**yehS, Uncharacterized protein YehS, Escherichia coli**

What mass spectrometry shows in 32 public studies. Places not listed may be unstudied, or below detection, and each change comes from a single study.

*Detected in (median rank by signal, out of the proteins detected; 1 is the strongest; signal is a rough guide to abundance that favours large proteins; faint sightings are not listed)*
- cultured cells (Escherichia coli with Escherichia virus T7); rank 840 of 2700 (1 study)
- biofilm; rank 1100 of 2400 (1 study)
- cultured cells (Escherichia coli with Piromyces finnis); rank 960 of 1600 (1 study)
- cultured cells; rank 1200 of 2200 (24 studies, middle half 1000 to 1300)
- cultured cells (Escherichia coli with Escherichia phage hildybeyeler); rank 1500 of 2400 (1 study)

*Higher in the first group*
- 90 min outgrowth vs stationary phase (0 min) [Escherichia coli K-12 cells growing in LB]: 5.9-fold (n=2)

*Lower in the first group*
- periplasmic hGH production (OmpA signal peptide) vs empty vector [Escherichia coli W3110 Δrha cells carrying a rhamnose-inducible expression vector, grown in LB]: quantified only in empty vector (n=3)
- early stationary phase vs exponential phase [OOPS interphase (protein-RNA adducts) from UV-cross-linked Escherichia coli K-12 DH5α cells grown in M9LB medium]: 1.3-fold (n=3)

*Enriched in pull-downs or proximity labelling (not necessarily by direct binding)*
- Resc4 pull-down vs column without bait [soluble lysate of Escherichia coli on Ni-NTA columns]: quantified only in Resc4 bait (n=2)